Proteins of gilthead seabream (Sparus aurata) liver [1-230 of 1616]

Liver was taken from adult gilthead seabream, a major Mediterranean farmed fish. The fish were either controls or had been exposed to one of three aquaculture stressors: overcrowding, repeated net handling or low oxygen (hypoxia). Here all fish are pooled to show which proteins the liver contains overall, whatever the treatment. The liver is central to the fish stress response because it mobilises energy stores and makes blood proteins.

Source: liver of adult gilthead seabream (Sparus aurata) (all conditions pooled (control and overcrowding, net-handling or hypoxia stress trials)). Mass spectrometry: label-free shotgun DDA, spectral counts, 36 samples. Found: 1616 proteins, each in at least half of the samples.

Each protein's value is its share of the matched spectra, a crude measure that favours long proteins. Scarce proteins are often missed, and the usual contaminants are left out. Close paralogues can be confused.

| Gene | Accession | Protein name | Share (%) |
| --- | --- | --- | --- |
| Q4QY75 | Q4QY75 | Fatty acid-binding protein, liver-type | 1.2 |
| actb1 | A0A671U9Z1 | Actin gamma 1 | 1 |
| HBE1 | A0A671UR14 | Ba1 globin, like | 0.95 |
| PYGL | A0A671WE08 | Alpha-1,4 glucan phosphorylase | 0.93 |
| aldob | P53447 | Fructose-bisphosphate aldolase B | 0.79 |
| A0A1S6JYS2 | A0A1S6JYS2 | Cytoskeletal type II keratin 8 | 0.77 |
| BHMT | Q1KMD2 | Betaine homocysteine methyltransferase | 0.73 |
| LOC115587339 | A0A671UD72 | Uncharacterized oxidoreductase YjmC-like | 0.7 |
| PC | A0A671YZ76 | Pyruvate carboxylase | 0.67 |
| ATP5F1B | A0A671YXY2 | ATP synthase subunit beta | 0.64 |
| ALDH1L1 | A0A671UEE5 | Aldehyde dehydrogenase 1 family member L1 | 0.63 |
| LOC115578802 | A0A671YVJ2 | Elongation factor 1-alpha | 0.59 |
| P4HB | A0A671TNP4 | Protein disulfide-isomerase | 0.56 |
| ENO3 | A0A671TZ14 | Beta-enolase | 0.54 |
| RRBP1 | A0A671YV38 | Ribosome binding protein 1a | 0.54 |
| SELENBP1 | A0A671U4Y0 | Methanethiol oxidase | 0.54 |
| HSPA5 | A0A671V0X6 | Endoplasmic reticulum chaperone BIP | 0.51 |
| gstt1a | A0A671X715 | glutathione transferase | 0.5 |
| IDH1 | A0A671YFF8 | Isocitrate dehydrogenase | 0.49 |
| SPTAN1 | A0A671Y1K4 | Spectrin alpha chain, non-erythrocytic 1 | 0.48 |
| FASN | A0A671VFH0 | Fatty acid synthase | 0.46 |
| PDIA3 | A0A671XUZ4 | Protein disulfide-isomerase | 0.46 |
| Q19LH2 | Q19LH2 | Alpha-2 globin | 0.45 |
| ATP5F1A | A0A671TPX6 | ATP synthase subunit alpha | 0.44 |
| LOC115582874 | A0A671YQN5 | Complement C3-like | 0.44 |
| SHMT1 | A0A671WIA5 | Serine hydroxymethyltransferase | 0.44 |
| H-FABP | M9P0N9 | Cellular retinoic acid-binding protein 1 | 0.42 |
| Tf | F2YLA1 | Serotransferrin | 0.42 |
| ACO1 | A0A671UBX0 | Cytoplasmic aconitate hydratase | 0.42 |
| AHCY | A0A671US62 | adenosylhomocysteinase | 0.42 |
| A0A671YHJ9 | A0A671YHJ9 | Tubulin beta chain | 0.42 |
| S4S3R9 | S4S3R9 | Cellular retinoic acid-binding protein 1 | 0.41 |
| cltca | A0A671V0B5 | Clathrin heavy chain | 0.39 |
| hpda | A0A671TRB6 | 4-hydroxyphenylpyruvate dioxygenase | 0.39 |
| HSP90B1 | A0A671XH81 | Endoplasmin | 0.39 |
| LOC115570473 | A0A671VR66 | phosphoenolpyruvate carboxykinase (GTP) | 0.38 |
| apoa1b | A0A671TGB2 | Apolipoprotein A-Ib | 0.38 |
| A0A1S6JYU2 | A0A1S6JYU2 | Elongation factor 2 | 0.37 |
| C0LMQ3 | C0LMQ3 | Type I keratin-like protein | 0.37 |
| ALDH2 | A0A671XID6 | aldehyde dehydrogenase (NAD(+)) | 0.36 |
| HDLBP | A0A671VJ82 | Vigilin | 0.36 |
| ATIC | A0A671X2J0 | Bifunctional purine biosynthesis protein ATIC | 0.36 |
| HAAO | A0A671V7P0 | 3-hydroxyanthranilate 3,4-dioxygenase | 0.35 |
| LOC115576217 | A0A671UGD7 | Hemoglobin subunit alpha-B-like | 0.35 |
| SND1 | A0A671Z3A8 | Staphylococcal nuclease domain-containing protein | 0.35 |
| FTCD | A0A671YZ77 | Formimidoyltransferase-cyclodeaminase | 0.35 |
| IQGAP2 | A0A671TM12 | IQ motif containing GTPase activating protein 2 | 0.34 |
| HSPA8 | A0A671U983 | Heat shock protein 8 | 0.33 |
| MTHFD1 | A0A671XDP8 | C-1-tetrahydrofolate synthase, cytoplasmic | 0.33 |
| GBE1 | A0A671V463 | 1,4-alpha-glucan branching enzyme | 0.33 |
| TKTL2 | A0A671USA3 | Transketolase | 0.33 |
| apobb.1 | A0A671W882 | Vitellogenin domain-containing protein | 0.33 |
| AGXT | A0A671UVS9 | Alanine--glyoxylate aminotransferase | 0.32 |
| calr3b | A0A671YW03 | Calreticulin | 0.31 |
| LOC115573554 | A0A671VY82 | Soluble scavenger receptor cysteine-rich domain-containing protein SSC5D | 0.31 |
| efcab7 | A0A671W646 | Phosphoglucomutase 1 | 0.3 |
| fbp1b | A0A671VE97 | Fructose-1,6-bisphosphatase 1 | 0.28 |
| TPI1 | A0A671Y7U2 | Triosephosphate isomerase | 0.28 |
| DMGDH | A0A671VKX2 | Dimethylglycine dehydrogenase, mitochondrial | 0.28 |
| LOC115566408 | A0A671WYC0 | Alcohol dehydrogenase 1-like | 0.27 |
| PAH | A0A671WTF0 | Phenylalanine-4-hydroxylase | 0.27 |
| UROC1 | A0A671W113 | Urocanate hydratase | 0.27 |
| ALDH4A1 | A0A671VPN3 | L-glutamate gamma-semialdehyde dehydrogenase | 0.27 |
| HADHA | A0A671Z208 | Trifunctional enzyme subunit alpha, mitochondrial | 0.26 |
| fabp10a | A0A671W918 | Fatty acid binding protein 10a, liver basic | 0.26 |
| prdx6 | A0A671V7L5 | Peroxiredoxin-6 | 0.26 |
| MYH11 | A0A671WNR2 | Myosin, heavy chain 11a, smooth muscle | 0.26 |
| ACTN4 | A0A671W9K9 | Actinin alpha 4 | 0.26 |
| VCP | A0A671VWG5 | Transitional endoplasmic reticulum ATPase | 0.25 |
| LOC115566466 | A0A671WN04 | Alcohol dehydrogenase 1 | 0.25 |
| LOC115582785 | A0A671XCS0 | Protein disulfide-isomerase | 0.25 |
| CAT | A0A671V6X8 | Catalase | 0.25 |
| GLUD2 | A0A671YX47 | glutamate dehydrogenase | 0.24 |
| MDH1 | A0A671TE49 | Malate dehydrogenase | 0.24 |
| FAH | A0A671THW5 | Fumarylacetoacetase | 0.24 |
| TLN1 | A0A671YKR0 | Talin 1 | 0.24 |
| ALDH8A1 | A0A671W9X5 | 2-aminomuconic semialdehyde dehydrogenase | 0.24 |
| Hsp60 | A0A0B4KJU1 | 60 kDa heat shock protein, mitochondrial | 0.23 |
| HSP90AB1 | A0A671UEE4 | Heat shock protein 90, alpha (cytosolic), class B member 1 | 0.23 |
| MVP | A0A671WGR6 | Major vault protein | 0.23 |
| AGL | A0A671UFB2 | Glycogen debranching enzyme | 0.23 |
| CNDP2 | A0A671W6L7 | Cytosolic non-specific dipeptidase | 0.22 |
| uba1 | A0A671UQN0 | E1 ubiquitin-activating enzyme | 0.22 |
| Q4QY74 | Q4QY74 | chymotrypsin | 0.22 |
| A0A671U4J9 | A0A671U4J9 | Carboxylesterase type B domain-containing protein | 0.22 |
| EPRS1 | A0A671YUF6 | Bifunctional glutamate/proline--tRNA ligase | 0.21 |
| uox | A0A671YRD6 | Uricase | 0.21 |
| YWHAB | A0A671UQC4 | Tyrosine 3-monooxygenase/tryptophan 5-monooxygenase activation protein beta | 0.21 |
| MTTP | A0A671WSL7 | Microsomal triglyceride transfer protein | 0.21 |
| PDIA4 | A0A671WKI0 | Protein disulfide-isomerase A4 | 0.2 |
| LOC115579343 | A0A671U4Q2 | Glutathione S-transferase rho | 0.2 |
| SHMT2 | A0A671VP96 | Serine hydroxymethyltransferase | 0.2 |
| ABAT | A0A671UYV3 | 4-aminobutyrate aminotransferase, mitochondrial | 0.2 |
| LOC115585219 | A0A671UZ00 | Tubulin alpha chain | 0.2 |
| HGD | A0A671WHY1 | Homogentisate 1,2-dioxygenase | 0.2 |
| GFPT1 | A0A671UHW3 | glutamine--fructose-6-phosphate transaminase (isomerizing) | 0.2 |
| rps3 | A0A671UC86 | DNA-(apurinic or apyrimidinic site) lyase | 0.2 |
| SPTBN2 | A0A671YL46 | Spectrin beta chain | 0.2 |
| NME4 | A0A671W9T0 | Nucleoside diphosphate kinase | 0.2 |
| RPL4 | A0A671VF19 | Ribosomal protein L4 | 0.2 |
| HADHB | A0A671VLM2 | Trifunctional enzyme subunit beta, mitochondrial | 0.19 |
| ncl | A0A671Z3U5 | Nucleolin | 0.19 |
| GDI2 | A0A671WL85 | Rab GDP dissociation inhibitor | 0.19 |
| RPLP0 | A0A671TJZ8 | 60S acidic ribosomal protein P0 | 0.19 |
| L2HGDH | A0A671X3U8 | L-2-hydroxyglutarate dehydrogenase, mitochondrial | 0.19 |
| PGK2 | A0A671UGW5 | Phosphoglycerate kinase | 0.18 |
| GOT2 | A0A671UCE4 | Aspartate aminotransferase | 0.18 |
| LOC115584397 | A0A671X997 | pancreatic elastase II | 0.18 |
| FLNB | A0A671XTP3 | Filamin B | 0.18 |
| SORD | A0A671VAM2 | Sorbitol dehydrogenase | 0.17 |
| RPS3A | A0A671TUS6 | Small ribosomal subunit protein eS1 | 0.17 |
| SARDH | A0A671WXX2 | Sarcosine dehydrogenase, mitochondrial | 0.17 |
| rpsa | Q4QY71 | Small ribosomal subunit protein uS2 | 0.17 |
| GNMT | A0A671WPK4 | Glycine N-methyltransferase | 0.17 |
| DSP | A0A671Y523 | Desmoplakin | 0.17 |
| PPA1 | A0A671XX14 | inorganic diphosphatase | 0.17 |
| RPN2 | A0A671Z421 | Dolichyl-diphosphooligosaccharide--protein glycosyltransferase subunit 2 | 0.17 |
| RPN1 | A0A671VF76 | Dolichyl-diphosphooligosaccharide--protein glycosyltransferase subunit 1 | 0.16 |
| LOC115574503 | A0A671X3S2 | Uncharacterized protein | 0.16 |
| LOC115596456 | A0A671YQM0 | Phosphoglycerate mutase | 0.16 |
| GSTZ1 | A0A671U9Y0 | Maleylacetoacetate isomerase | 0.16 |
| GOT1 | A0A671WT87 | Aspartate aminotransferase | 0.16 |
| fga | A0A671UFZ0 | Fibrinogen alpha chain | 0.16 |
| GPD1 | A0A671W0Y6 | Glycerol-3-phosphate dehydrogenase | 0.16 |
| fgb | A0A671UJ46 | Fibrinogen beta chain | 0.16 |
| CARS1 | A0A671X7Q2 | Cysteine--tRNA ligase, cytoplasmic | 0.16 |
| CPB1 | A0A671XNG6 | Carboxypeptidase B | 0.16 |
| UGDH | A0A671TG35 | UDP-glucose 6-dehydrogenase | 0.16 |
| RPS2 | A0A671Y3F5 | Small ribosomal subunit protein uS5 | 0.16 |
| zgc:56585 | A0A671YDM0 | 15-hydroxyprostaglandin dehydrogenase | 0.16 |
| erp27 | A0A671YHN1 | Endoplasmic reticulum resident protein 27 | 0.16 |
| CTRB2 | A0A671VC77 | chymotrypsin | 0.16 |
| RACK1 | A0A671VDH3 | Small ribosomal subunit protein RACK1 | 0.15 |
| LOC115579252 | A0A671TV67 | Cytochrome P450 3A | 0.15 |
| HOGA1 | A0A671WT36 | 4-hydroxy-2-oxoglutarate aldolase, mitochondrial | 0.15 |
| TALDO1 | A0A671TRA6 | Transaldolase | 0.15 |
| HSD17B4 | A0A671UV56 | Peroxisomal multifunctional enzyme type 2 | 0.15 |
| DDAH1 | A0A671Y2H0 | Dimethylarginine dimethylaminohydrolase 1 | 0.15 |
| SERPINA4 | A0A671VHN9 | Serpin peptidase inhibitor, clade A (alpha-1 antiproteinase, antitrypsin), member 1 | 0.15 |
| EIF4B | A0A671XHA2 | Eukaryotic translation initiation factor 4B | 0.15 |
| LOC115592636 | A0A671YKH6 | Peptidyl-prolyl cis-trans isomerase | 0.15 |
| EEF1G | A0A671VRW6 | Eukaryotic translation elongation factor 1 gamma | 0.15 |
| FGG | A0A671YIN0 | Fibrinogen gamma chain | 0.15 |
| UGT1A1 | A0A671XNX3 | UDP-glucuronosyltransferase | 0.15 |
| FABP1 | A0A671UV13 | Fatty acid-binding protein, liver | 0.15 |
| TYMP | A0A671W9R7 | Thymidine phosphorylase | 0.14 |
| LOC115591718 | A0A671VS13 | Fetuin B | 0.14 |
| DARS1 | A0A671XKG4 | Aspartate--tRNA ligase, cytoplasmic | 0.14 |
| HAL | A0A671U271 | Histidine ammonia-lyase | 0.14 |
| K7P680 | K7P680 | carbonyl reductase (NADPH) | 0.14 |
| PHYHD1 | A0A671W6S3 | Phytanoyl-CoA dioxygenase domain-containing protein 1 | 0.14 |
| RPS4Y2 | A0A671VF40 | 40S ribosomal protein S4 | 0.14 |
| LOC115586055 | A0A671VMC7 | Cytochrome P450, family 2, subfamily X, polypeptide 9 | 0.14 |
| flna | A0A671TIY6 | Filamin A | 0.14 |
| ALDH9A1 | A0A671UY79 | Aldehyde dehydrogenase 9 family, member A1a, tandem duplicate 1 | 0.14 |
| PDIA6 | A0A671WDS1 | Protein disulfide-isomerase A6 | 0.14 |
| SNX1 | A0A671VPE9 | Sorting nexin-1 | 0.14 |
| IDH2 | A0A671WT70 | isocitrate dehydrogenase (NADP(+)) | 0.14 |
| RPL3 | A0A671X145 | Large ribosomal subunit protein uL3 | 0.14 |
| grhprb | A0A671UDP4 | Glyoxylate reductase/hydroxypyruvate reductase | 0.14 |
| ALDH7A1 | A0A671URL5 | aldehyde dehydrogenase (NAD(+)) | 0.14 |
| AMDHD1 | A0A671WWB4 | Probable imidazolonepropionase | 0.14 |
| UPB1 | A0A671XIF1 | Beta-ureidopropionase | 0.14 |
| ATP1A1 | A0A671YXB8 | Sodium/potassium-transporting ATPase subunit alpha | 0.14 |
| HADH | A0A671WSK9 | 3-hydroxyacyl-CoA dehydrogenase | 0.13 |
| aldh3a2b | A0A671W807 | Aldehyde dehydrogenase | 0.13 |
| scinlb | A0A671XT38 | Scinderin like b | 0.13 |
| LOC115571334 | A0A671VSM6 | Nucleoside diphosphate kinase | 0.13 |
| LOC115568978 | A0A671UBV1 | Alpha-2-macroglobulin bait region domain-containing protein | 0.13 |
| HSPA4 | A0A671WZR4 | Heat shock protein 4b | 0.13 |
| zgc:152830 | A0A671U9K6 | Zgc:152830 | 0.13 |
| A6MWU3 | A6MWU3 | Small ribosomal subunit protein uS7 | 0.13 |
| P79896 | P79896 | Alcohol dehydrogenase class-3 | 0.13 |
| H6PD | A0A671WC99 | Hexose-6-phosphate dehydrogenase/glucose 1-dehydrogenase | 0.13 |
| EIF3A | A0A671XTV4 | Eukaryotic translation initiation factor 3 subunit A | 0.13 |
| RPL7A | A0A671W8S7 | 60S ribosomal protein L7a | 0.13 |
| ALDH1L2 | A0A671WGF7 | 10-formyltetrahydrofolate dehydrogenase | 0.13 |
| RPL6 | A0A671YLF6 | Large ribosomal subunit protein eL6 | 0.13 |
| CPT2 | A0A671UYL3 | Carnitine O-palmitoyltransferase 2, mitochondrial | 0.13 |
| rps27a | A0A671YIW1 | Ubiquitin-ribosomal protein eS31 fusion protein | 0.13 |
| QDPR | A0A671W1N9 | Dihydropteridine reductase | 0.13 |
| EIF4G1 | A0A671UT41 | Eukaryotic translation initiation factor 4 gamma, 1a | 0.12 |
| GSTM3 | A0A671TME4 | glutathione transferase | 0.12 |
| AASS | A0A671V437 | Alpha-aminoadipic semialdehyde synthase, mitochondrial | 0.12 |
| ACLY | A0A671Y249 | ATP-citrate synthase | 0.12 |
| LOC115581698 | A0A671V3Q8 | Ribosome binding protein 1b | 0.12 |
| DPYS | A0A671VKB0 | Dihydropyrimidinase | 0.12 |
| RPL7 | A0A671XS97 | Large ribosomal subunit protein uL30 | 0.12 |
| pabpc1a | A0A671V875 | Polyadenylate-binding protein | 0.12 |
| NDRG1 | A0A671Y858 | N-myc downstream regulated 1a | 0.12 |
| ASS1 | A0A671YR20 | Argininosuccinate synthase | 0.12 |
| SCP2 | A0A671V0N2 | Sterol carrier protein 2 | 0.12 |
| PKLR | A0A671X2R5 | Pyruvate kinase | 0.12 |
| PTER | A0A671VWX0 | N-acetyltaurine hydrolase | 0.12 |
| pebp1 | A0A671XG20 | Phosphatidylethanolamine binding protein 1 | 0.12 |
| LOC115566653 | A0A671WLF8 | trypsin | 0.12 |
| SUCLG2 | A0A671V0Y0 | Succinate--CoA ligase | 0.12 |
| ANXA5 | A0A671YT50 | Annexin | 0.12 |
| PRDX1 | A0A671UQR2 | Peroxiredoxin-1 | 0.12 |
| ISOC2 | A0A671WEM9 | Isochorismatase domain containing 2 | 0.12 |
| ctnna1 | A0A671TZE5 | Catenin alpha-1 | 0.12 |
| POR | A0A671WTI9 | NADPH--cytochrome P450 reductase | 0.12 |
| PBLD | A0A671YQH4 | Phenazine biosynthesis like protein domain containing | 0.12 |
| C11orf54 | A0A671U1P1 | Chromosome 11 open reading frame 54 | 0.12 |
| LOC115589498 | A0A671XIM0 | RNA helicase | 0.11 |
| LOC115586110 | A0A671XG76 | Metalloendopeptidase | 0.11 |
| CRYZ | A0A671VR93 | Crystallin, zeta (quinone reductase) | 0.11 |
| ANXA4 | A0A671WMU2 | Annexin | 0.11 |
| GLYCTK | A0A671W8V3 | Glycerate kinase | 0.11 |
| TKT | A0A671VZ43 | Transketolase | 0.11 |
| ENO1 | A0A671TM03 | phosphopyruvate hydratase | 0.11 |
| RPS8 | A0A671WHK1 | 40S ribosomal protein S8 | 0.11 |
| ACAA1 | A0A671VMM4 | Acetyl-CoA acyltransferase 1 | 0.11 |
| LOC115578017 | A0A671X9X3 | Epoxide hydrolase 2, cytoplasmic | 0.11 |
| PPIB | A0A671WUB1 | Peptidyl-prolyl cis-trans isomerase | 0.11 |
| plin3 | A0A671XBN6 | Perilipin | 0.11 |
| DERA | A0A671TPJ9 | Deoxyribose-phosphate aldolase | 0.11 |
| cahz | A0A671VMP8 | Carbonic anhydrase | 0.11 |
| AS3MT | A0A671TWS0 | Arsenite methyltransferase | 0.11 |
| fabp4a | A0A671U0W9 | Cellular retinoic acid-binding protein 1 | 0.11 |
| HEXB | A0A671W3X0 | Beta-hexosaminidase | 0.11 |
| LOC115582329 | A0A671UW19 | Betaine--homocysteine S-methyltransferase 1-like | 0.11 |
| ETFA | A0A671XRW6 | Electron transfer flavoprotein subunit alpha, mitochondrial | 0.1 |
| HSPA9 | A0A671VRA1 | Stress-70 protein, mitochondrial | 0.1 |
| Cu-Zn-SOD | M9NZV8 | Superoxide dismutase | 0.1 |
| nceh1a | A0A671WPV2 | Neutral cholesterol ester hydrolase 1 | 0.1 |
| PPP2R1B | A0A671WF64 | Protein phosphatase 2, regulatory subunit A, beta b | 0.1 |
| ETFDH | A0A671VQ53 | Electron transfer flavoprotein-ubiquinone oxidoreductase | 0.1 |
| TTC38 | A0A671YTU2 | Tetratricopeptide repeat protein 38 | 0.1 |
| PAICS | A0A671TYT7 | PurE domain-containing protein | 0.1 |

The most abundant proteins are typical of hepatocytes. They include liver-type fatty acid-binding protein, aldolase B and the enzymes of glycogen breakdown and gluconeogenesis (glycogen phosphorylase, pyruvate carboxylase, PEPCK), along with one-carbon and methionine metabolism enzymes such as BHMT, ALDH1L1, SHMT1 and adenosylhomocysteinase. Hemoglobin chains rank high because the tissue holds blood, and secreted plasma proteins such as complement C3, transferrin and apolipoprotein A-I are also prominent.